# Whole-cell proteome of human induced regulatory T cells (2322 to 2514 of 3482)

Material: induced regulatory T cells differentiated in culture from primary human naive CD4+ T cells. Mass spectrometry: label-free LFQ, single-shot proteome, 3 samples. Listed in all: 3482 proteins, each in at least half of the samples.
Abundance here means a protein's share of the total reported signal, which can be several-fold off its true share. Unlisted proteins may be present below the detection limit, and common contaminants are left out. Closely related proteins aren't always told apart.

| symbol | amount (ppm) |
| --- | --- |
| LIPA | 23 |
| YKT6 | 23 |
| PPP6R2 | 23 |
| PSMB7 | 23 |
| LY75 | 23 |
| CHD3 | 23 |
| PRKCD | 23 |
| PAPOLA | 23 |
| RCL1 | 23 |
| PPP2R1B | 23 |
| BLOC1S1 | 23 |
| BCL2 | 23 |
| EFL1 | 23 |
| UTP14A | 23 |
| ACAA1 | 23 |
| SNTB1 | 23 |
| MYDGF | 23 |
| DHX16 | 23 |
| GPRIN3 | 23 |
| WASHC5 | 23 |
| RNMT | 23 |
| FMR1 | 23 |
| PUDP | 23 |
| SNX5 | 23 |
| PPP4R3A | 23 |
| BABAM1 | 23 |
| RRP1 | 23 |
| FAS | 23 |
| NDUFS4 | 23 |
| NUSAP1 | 23 |
| ADRM1 | 23 |
| KCMF1 | 23 |
| DDX54 | 23 |
| PPP1R8 | 23 |
| POLD3 | 23 |
| KRI1 | 23 |
| LAS1L | 23 |
| AGFG1 | 23 |
| MAP7D1 | 22 |
| DR1 | 22 |
| NUP188 | 22 |
| NUB1 | 22 |
| QNG1 | 22 |
| TP53RK | 22 |
| SPC24 | 22 |
| HLA-E | 22 |
| POLB | 22 |
| CFB | 22 |
| DENR | 22 |
| SDR39U1 | 22 |
| DYNC1LI2 | 22 |
| MTX2 | 22 |
| MRPS23 | 22 |
| POLR1C | 22 |
| TMEM205 | 22 |
| DNAJC5 | 22 |
| NBEAL2 | 22 |
| NUP43 | 22 |
| COMMD3 | 22 |
| CD81 | 22 |
| PARP10 | 22 |
| PNKP | 22 |
| RABL6 | 22 |
| NR2C2AP | 22 |
| PSME3IP1 | 22 |
| EPPK1 | 22 |
| ATG5 | 22 |
| SAMD9L | 22 |
| CDK6 | 22 |
| ALDH5A1 | 22 |
| DBR1 | 22 |
| BPGM | 22 |
| ABCB7 | 22 |
| GOLPH3 | 22 |
| DDX41 | 22 |
| MRPS31 | 22 |
| PITPNA | 22 |
| GLIPR2 | 22 |
| PYCR2 | 21 |
| POR | 21 |
| UBA5 | 21 |
| DPP9 | 21 |
| MAPK13 | 21 |
| MRPL17 | 21 |
| CDS2 | 21 |
| SDE2 | 21 |
| GLRX5 | 21 |
| ASCC3 | 21 |
| GIMAP8 | 21 |
| XAB2 | 21 |
| SLC16A1 | 21 |
| RNF113A | 21 |
| CYTH1 | 21 |
| DUSP23 | 21 |
| MRPL53 | 21 |
| RRS1 | 21 |
| CD7 | 21 |
| MAX | 21 |
| ERBIN | 21 |
| ZPR1 | 21 |
| PSMG2 | 21 |
| INIP | 21 |
| GPATCH8 | 21 |
| HMG20A | 21 |
| WTAP | 21 |
| FDX1 | 21 |
| CBX1 | 21 |
| INF2 | 21 |
| CARD8 | 21 |
| BUD13 | 21 |
| LGALS9/LGALS9C/LGALS9B | 21 |
| RRAGC/RRAGD | 21 |
| DGKZ | 21 |
| HEXIM1 | 20 |
| NDUFB9 | 20 |
| HCCS | 20 |
| ZC3H13 | 20 |
| NUP58 | 20 |
| PSMG1 | 20 |
| METTL13 | 20 |
| CD226 | 20 |
| TRAPPC1 | 20 |
| CUL4B | 20 |
| HTT | 20 |
| PMPCB | 20 |
| ZNF24 | 20 |
| SPAG9 | 20 |
| RASGRP2 | 20 |
| ECI2 | 20 |
| CYBA | 20 |
| DHX8 | 20 |
| SAP130 | 20 |
| DDX52 | 20 |
| SREK1 | 20 |
| GCA | 20 |
| ASL | 20 |
| SHMT1 | 20 |
| TXN2 | 20 |
| SMPD4 | 20 |
| COA3 | 20 |
| NACC1 | 20 |
| BLOC1S5 | 20 |
| ARPP19 | 20 |
| LARP7 | 20 |
| ELP3 | 20 |
| ARIH1 | 20 |
| SMAD2 | 20 |
| TSG101 | 20 |
| PCID2 | 20 |
| COX20 | 20 |
| CDK9 | 20 |
| CCDC12 | 19 |
| MRPL44 | 19 |
| CCDC124 | 19 |
| SERPINH1 | 19 |
| MRPS25 | 19 |
| OTULIN | 19 |
| DHX36 | 19 |
| SCCPDH | 19 |
| TUBGCP3 | 19 |
| TMEM214 | 19 |
| PIN4 | 19 |
| HDAC7 | 19 |
| RIGI | 19 |
| SCAF1 | 19 |
| PHAX | 19 |
| EIPR1 | 19 |
| EIF2B3 | 19 |
| MTM1 | 19 |
| WDR91 | 19 |
| TUBGCP2 | 19 |
| SSNA1 | 19 |
| COMMD4 | 19 |
| GADD45GIP1 | 19 |
| DCP1A | 19 |
| ATAD2 | 19 |
| RAB5B | 19 |
| MICAL1 | 19 |
| BUD31 | 19 |
| HDHD2 | 19 |
| MIER1 | 19 |
| MOB3A | 19 |
| NOC4L | 19 |
| FRG1 | 19 |
| EXOSC6 | 19 |
| WASHC2A/WASHC2C | 19 |
| DAXX | 19 |
| TAF1L/TAF1 | 19 |
| LXN | 19 |
| MRPS34 | 19 |
| TFIP11 | 19 |
| MRPL16 | 19 |
| SLC4A1AP | 19 |